## UBA1 (E1 ubiquitin-activating enzyme) in Equus caballus

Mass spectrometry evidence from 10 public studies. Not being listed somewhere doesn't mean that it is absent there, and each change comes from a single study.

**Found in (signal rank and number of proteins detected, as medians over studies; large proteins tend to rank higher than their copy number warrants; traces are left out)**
• myofibroblasts; no. 49 of 3200 (1 study)
• uterine fluid; no. 46 of 360 (1 study)
• synovial fluid; no. 67 of 670 (1 study)
• right ventricle; no. 220 of 4600 (1 study)
• articular cartilage; no. 300 of 3000 (1 study)
• deep digital flexor tendon; no. 370 of 3900 (1 study)
• superficial digital flexor tendon; no. 490 of 4600 (1 study)
• endometrium; no. 330 of 2000 (1 study)
• common digital extensor tendon; no. 470 of 3800 (1 study)
• right atrium; no. 470 of 3900 (2 studies, 170 to 780)
• yolk sac fluid; no. 200 of 660 (1 study)
• left ventricle; no. 480 of 3600 (2 studies, 210 to 750)
• left atrium; no. 470 of 3100 (3 studies, 210 to 710)
• dental pulp; no. 300 of 880 (1 study)

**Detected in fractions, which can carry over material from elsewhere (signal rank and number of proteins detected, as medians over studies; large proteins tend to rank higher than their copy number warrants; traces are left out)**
• myofibroblasts, culture medium; no. 150 of 610 (1 study)